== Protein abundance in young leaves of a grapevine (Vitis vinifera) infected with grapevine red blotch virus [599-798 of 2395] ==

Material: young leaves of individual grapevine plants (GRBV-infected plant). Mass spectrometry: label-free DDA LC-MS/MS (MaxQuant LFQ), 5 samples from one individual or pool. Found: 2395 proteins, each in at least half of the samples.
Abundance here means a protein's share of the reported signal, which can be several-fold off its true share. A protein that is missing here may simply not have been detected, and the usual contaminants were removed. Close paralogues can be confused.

Gene name	Name	Abundance (ppm)	Seen in
VIT_18s0001g15360	PsbP C-terminal domain-containing protein	98	5/5
VIT_14s0006g00630	GST N-terminal domain-containing protein	97	5/5
VIT_17s0000g09230	Plant intracellular Ras-group-related LRR protein 9	97	5/5
VIT_03s0063g00610	Enoyl reductase (ER) domain-containing protein	97	5/5
VITISV_036372	eRF1/Pelota-like N-terminal domain-containing protein	96	5/5
VIT_06s0004g04470	Heat shock cognate 70 kDa protein	96	5/5
GSVIVT00034021001	Small ribosomal subunit protein uS2	96	5/5
VIT_07s0005g02540	Protoporphyrinogen oxidase	96	5/5
VIT_14s0060g00900	DUF538 domain-containing protein	95	5/5
VIT_03s0038g03120	Isopropylmalate dehydrogenase-like domain-containing protein	95	5/5
VIT_10s0003g00990	pyruvate decarboxylase	95	5/5
VIT_16s0098g01200	Probable 6-phosphogluconolactonase	95	5/5
clpP	ATP-dependent Clp protease proteolytic subunit	95	5/5
VIT_11s0016g00900	aldehyde dehydrogenase (NAD(+))	95	5/5
VIT_16s0039g01680	phosphoenolpyruvate carboxykinase (ATP)	94	5/5
VIT_05s0051g00720	acetyl-CoA C-acyltransferase	94	5/5
VIT_00s0313g00080	Kinesin motor domain-containing protein	94	5/5
VIT_16s0039g00690	G-patch domain-containing protein	94	5/5
VIT_04s0008g02560	Protein kinase domain-containing protein	93	5/5
VIT_17s0000g03870	Phosphatase PP2A regulatory subunit A/Splicing factor 3B subunit 1-like HEAT repeat domain-containing protein	93	5/5
VIT_05s0094g00100	Peptidylprolyl isomerase	93	5/5
VIT_04s0008g01000	RNA helicase	93	5/5
VIT_00s2086g00010	Fe2OG dioxygenase domain-containing protein	93	5/5
VIT_07s0031g00980	Bifunctional aspartate aminotransferase and glutamate/aspartate-prephenate aminotransferase	92	5/5
VITISV_027797	Lactoylglutathione lyase	92	5/5
VIT_05s0020g04590	acylaminoacyl-peptidase	91	5/5
VIT_07s0005g01330	small monomeric GTPase	91	5/5
VIT_14s0108g01500	Clp R domain-containing protein	90	5/5
VIT_04s0008g01190	NAD-dependent epimerase/dehydratase domain-containing protein	90	5/5
VIT_11s0149g00040	adenylate kinase	90	5/5
VIT_16s0100g00290	L-idonate 5-dehydrogenase	90	5/5
VIT_15s0045g00630	Small ribosomal subunit protein uS15c	89	3/5
VITISV_033715	Triosephosphate isomerase, cytosolic	89	5/5
VIT_08s0007g03250	GST N-terminal domain-containing protein	88	5/5
VIT_06s0009g02790	dihydropyrimidinase	88	5/5
VIT_06s0004g06610	Peptidyl-prolyl cis-trans isomerase	88	5/5
VIT_11s0016g02680	asparagine--tRNA ligase	88	5/5
VIT_10s0597g00030	Thioredoxin domain-containing protein	88	5/5
VIT_12s0059g01810	Photosystem II repair protein PSB27-H1, chloroplastic	88	5/5
rps8	Small ribosomal subunit protein uS8c	87	5/5
VIT_18s0001g14010	sulfate adenylyltransferase	87	5/5
VIT_09s0018g00290	Photosynthetic NDH subunit of subcomplex B 1, chloroplastic	87	5/5
VIT_13s0158g00140	Sec16 Sec23-binding domain-containing protein	87	5/5
rpl2-A	Large ribosomal subunit protein uL2cz/uL2cy	87	5/5
VIT_06s0004g02120	Dicarboxylate transporter 1, chloroplastic	86	5/5
CYN	Cyanate hydratase	86	5/5
VIT_14s0060g02160	ATP-dependent Clp protease proteolytic subunit	85	5/5
VIT_15s0021g00920	ATP synthase subunit delta', mitochondrial	84	5/5
VIT_19s0014g00070	all-trans-nonaprenyl-diphosphate synthase [geranylgeranyl-diphosphatespecific]	83	5/5
VIT_06s0004g02380	NAD-dependent epimerase/dehydratase domain-containing protein	83	5/5
VITISV_028800	DUF3700 domain-containing protein	83	5/5
VIT_19s0014g00290	UDP-glucose 4,6-dehydratase	83	5/5
VITISV_030422	40S ribosomal protein S28	83	5/5
VIT_00s0199g00150	Cyanobacterial aminoacyl-tRNA synthetase CAAD domain-containing protein	83	5/5
VIT_02s0012g00100	60S ribosomal protein L37a	83	5/5
VIT_04s0008g07070	Eukaryotic translation initiation factor 3 subunit B	83	5/5
VIT_15s0048g01750	Fasciclin-like arabinogalactan protein 10	83	5/5
VIT_06s0004g07150	40S ribosomal protein S4	82	5/5
VIT_06s0080g00550	RNA helicase	82	5/5
VIT_00s0283g00020	Ribonuclease	82	5/5
VIT_16s0100g00350	ABC transporter B family member 28	82	5/5
VIT_18s0001g05720	14-3-3 domain-containing protein	82	5/5
VIT_19s0177g00320	Chloroplastic lipocalin	82	5/5
VIT_10s0405g00030	Inositol-1-monophosphatase	82	5/5
VITISV_035026	Pathogen-related protein	82	5/5
VIT_18s0001g02550	Delta-aminolevulinic acid dehydratase	81	5/5
VIT_14s0108g01560	Alpha-1,4 glucan phosphorylase	81	5/5
VIT_06s0004g01220	Plastid lipid-associated protein/fibrillin conserved domain-containing protein	81	5/5
VIT_09s0002g04360	Cyanobacterial aminoacyl-tRNA synthetase CAAD domain-containing protein	81	5/5
VIT_05s0049g01930	RRM domain-containing protein	81	5/5
VIT_11s0016g04290	3-hydroxyisobutyryl-CoA hydrolase	80	5/5
ACO1	1-aminocyclopropane-1-carboxylic acid oxidase 1	80	5/5
VIT_05s0062g01080	Eukaryotic translation initiation factor 3 subunit H	80	5/5
VIT_12s0057g01020	FAS1 domain-containing protein	80	5/5
VITISV_014840	Ras-related protein RABH1b	80	5/5
VIT_19s0014g02840	3-deoxy-manno-octulosonate cytidylyltransferase	79	5/5
VIT_08s0007g09010	S-formylglutathione hydrolase	79	5/5
VIT_17s0000g06980	40S ribosomal protein S19-3	78	5/5
VIT_05s0077g01210	dihydrolipoyl dehydrogenase	78	5/5
VIT_14s0006g02720	Plastid hexose transporter	78	5/5
VIT_16s0022g01770	phosphopyruvate hydratase	77	5/5
VIT_00s0199g00170	cysteine desulfurase	77	5/5
VITISV_000975	4-coumarate--CoA ligase	77	5/5
VIT_13s0019g03470	Eukaryotic translation initiation factor 3 subunit F	77	5/5
Gr	Glutathione reductase	77	5/5
VIT_19s0014g04710	MORF/ORRM1/DAG-like MORF domain-containing protein	77	5/5
VIT_03s0038g04490	diaminopimelate decarboxylase	77	5/5
VIT_06s0004g04460	Membrane insertase YidC/Oxa/ALB C-terminal domain-containing protein	77	5/5
VIT_07s0104g00420	Dienelactone hydrolase domain-containing protein	76	5/5
VIT_14s0108g00460	Uncharacterized protein	76	5/5
SDH1	Shikimate dehydrogenase 1	76	5/5
VIT_14s0060g01290	Calreticulin	76	5/5
VIT_07s0104g00600	Elongation factor Tu	76	5/5
VITISV_001956	KOW domain-containing protein	76	5/5
VIT_01s0010g03790	Nuclear transport factor 2 domain-containing protein	76	5/5
VITISV_030148	C2 domain-containing protein	75	5/5
VITISV_003816	60S acidic ribosomal protein P2B	75	5/5
VIT_18s0001g03660	ACT domain-containing protein	75	5/5
VIT_03s0091g00160	Basic secretory protease	75	5/5
VIT_08s0056g01420	polyribonucleotide nucleotidyltransferase	75	5/5
VIT_07s0151g01000	Uncharacterized protein	75	5/5
VIT_12s0035g01130	Elongation factor 1-gamma	74	5/5
VIT_14s0171g00430	Prohibitin	74	5/5
VIT_08s0007g03610	monodehydroascorbate reductase (NADH)	74	5/5
VIT_04s0023g01970	Glucose-6-phosphate 1-epimerase	74	5/5
VIT_00s2579g00010	Phosphoserine aminotransferase	74	5/5
VIT_01s0011g06630	Eukaryotic translation initiation factor 3 subunit I	74	5/5
VIT_15s0046g03520	Phosphomannomutase	74	5/5
ndhH	NAD(P)H-quinone oxidoreductase subunit H, chloroplastic	74	5/5
VIT_15s0046g03340	acetyl-CoA carboxytransferase	74	5/5
VIT_08s0007g06520	Actin-97	74	5/5
VIT_03s0038g03440	Probable alanine--tRNA ligase, chloroplastic	73	5/5
VIT_12s0028g02000	Phospholipase A1	73	5/5
VIT_06s0004g06130	ThiC-associated domain-containing protein	73	5/5
VIT_11s0065g00320	Proteasome subunit beta type	73	5/5
VIT_13s0067g01840	Ferritin	73	5/5
VIT_09s0002g05950	Cytochrome c domain-containing protein	73	5/5
VIT_10s0042g00200	Thioredoxin domain-containing protein	73	5/5
cob2	Cytochrome b	72	5/5
VIT_13s0019g00520	Ras-related protein RABE1c	72	5/5
VIT_05s0094g01130	Enoyl reductase (ER) domain-containing protein	72	5/5
VIT_13s0084g00110	ABC transporter domain-containing protein	72	5/5
VIT_16s0050g00600	SLH domain-containing protein	72	5/5
VIT_07s0104g01240	Protease Do-like PDZ domain-containing protein	72	5/5
VIT_03s0038g00970	Dynamin-related protein 3A	72	5/5
VIT_19s0090g01210	peptidylprolyl isomerase	71	5/5
psbF	Cytochrome b559 subunit beta	71	5/5
VIT_16s0050g00850	C2 domain-containing protein	71	5/5
VIT_04s0210g00180	Isopropylmalate dehydrogenase-like domain-containing protein	71	5/5
VIT_18s0001g10820	26S proteasome non-ATPase regulatory subunit 14-like	70	5/5
VIT_14s0068g00500	UDP-glycosyltransferase 83A1	70	5/5
VITISV_001979	Alpha/beta hydrolase fold-3 domain-containing protein	70	5/5
VITISV_024946	Calcium-transporting ATPase	70	5/5
VIT_13s0156g00120	EF-hand domain-containing protein	70	5/5
VIT_01s0011g03450	Alpha-xylosidase 1	70	5/5
VIT_03s0180g00260	Enoyl reductase (ER) domain-containing protein	69	5/5
VIT_14s0068g00720	Ribonuclease	69	5/5
VIT_05s0029g00440	RRM domain-containing protein	69	5/5
VIT_14s0006g03200	T-complex protein 1 subunit zeta 1	69	5/5
hppA	Uncharacterized protein	69	5/5
VIT_18s0001g07240	14-3-3 domain-containing protein	69	5/5
VIT_07s0005g00840	Ribosomal protein L19	69	5/5
VIT_08s0058g01310	Elongation factor P	68	5/5
VIT_00s0260g00060	Peptidylprolyl isomerase	68	5/5
VIT_08s0007g00920	Tropinone reductase-like	68	5/5
VIT_04s0008g05810	NADP-dependent glyceraldehyde-3-phosphate dehydrogenase	68	4/5
VIT_18s0001g00060	1,4-alpha-glucan branching enzyme	68	5/5
VIT_06s0004g06870	ERBB-3 BINDING PROTEIN 1	68	5/5
VITISV_017581	Sucrose-phosphate synthase	68	5/5
VIT_18s0001g10780	Succinate dehydrogenase subunit 5, mitochondrial	68	5/5
VIT_15s0046g03030	C2 domain-containing protein	68	5/5
VITISV_028791	Alkyl transferase	68	5/5
VIT_09s0002g00340	alanine transaminase	68	5/5
VIT_05s0077g02290	60S ribosomal protein L22-2	67	5/5
VIT_16s0039g01860	RRM domain-containing protein	67	5/5
VIT_05s0062g01160	Pectinesterase	67	5/5
VIT_10s0003g03090	NAD(P)-binding domain-containing protein	67	5/5
VIT_19s0014g03330	PPIase cyclophilin-type domain-containing protein	67	5/5
VIT_13s0019g04410	Dolichyl-diphosphooligosaccharide--protein glycosyltransferase subunit 1	67	5/5
VITISV_010073	60S acidic ribosomal protein P3	66	5/5
VIT_07s0005g02610	Protein translocase subunit SecA	66	5/5
VIT_15s0048g01890	Peroxisomal membrane protein 11C	66	5/5
VIT_07s0031g01150	Peptidylprolyl isomerase	65	5/5
VIT_14s0066g00450	Altered inheritance of mitochondria protein 32	65	5/5
VITISV_003948	NAD-dependent epimerase/dehydratase domain-containing protein	65	5/5
VIT_13s0019g04370	phosphoglucomutase (alpha-D-glucose-1,6-bisphosphate-dependent)	65	5/5
VIT_14s0030g01620	40S ribosomal protein S24	65	5/5
VITISV_020300	UDP-glucose 6-dehydrogenase	65	5/5
VIT_18s0072g01000	Dihydrolipoamide acetyltransferase component of pyruvate dehydrogenase complex	65	5/5
VIT_04s0023g03120	Histone H3.3	65	5/5
VIT_17s0053g00620	Nascent polypeptide-associated complex subunit beta	64	5/5
VIT_08s0007g03750	1,4-alpha-glucan branching enzyme	64	5/5
VIT_18s0001g02260	Proteasome subunit beta type	64	5/5
GT3	Glycosyltransferase	63	5/5
VIT_10s0116g01650	adenylyl-sulfate reductase (glutathione)	63	5/5
VIT_07s0129g00310	Formamidase	63	5/5
VIT_05s0124g00390	Pyruvate carboxyltransferase domain-containing protein	63	5/5
VIT_11s0037g00520	Translation initiation factor IF-3	63	5/5
VIT_07s0005g05160	AAA+ ATPase domain-containing protein	63	5/5
WSK_1030	UspA domain-containing protein	63	5/5
VIT_11s0016g00170	SEC7 domain-containing protein	63	5/5
VIT_08s0007g06190	TBCC domain-containing protein 1	63	5/5
VIT_11s0016g04690	Heme-binding-like protein, chloroplastic	62	5/5
VIT_02s0087g00490	Methanol O-anthraniloyltransferase	62	5/5
VIT_17s0000g08660	anthranilate phosphoribosyltransferase	62	5/5
VIT_12s0035g01140	Uncharacterized protein	62	5/5
VIT_10s0003g02650	60S ribosomal protein L32-1	62	5/5
VIT_01s0150g00620	Gut esterase 1	62	5/5
VIT_00s0670g00010	T-complex protein 1 subunit eta	62	5/5
VIT_19s0014g02750	Vesicle-fusing ATPase	62	5/5
GDH	L-galactose dehydrogenase	62	5/5
TIP2	Aquaporin TIP2	61	5/5
VIT_05s0094g01390	Outer envelope pore protein 37, chloroplastic	61	5/5
VIT_16s0050g00750	Short-chain dehydrogenase TIC 32, chloroplastic	61	5/5
VIT_10s0003g04180	CSC1-like protein ERD4	61	5/5
VIT_18s0041g01360	Protein TIC 40, chloroplastic	61	5/5
rpl14	Large ribosomal subunit protein uL14c	61	5/5
VIT_16s0022g00670	Beta-fructofuranosidase	61	5/5
VIT_08s0007g00130	Heat shock cognate 70 kDa protein	61	5/5
VIT_14s0128g00750	Xaa-Pro aminopeptidase P	61	5/5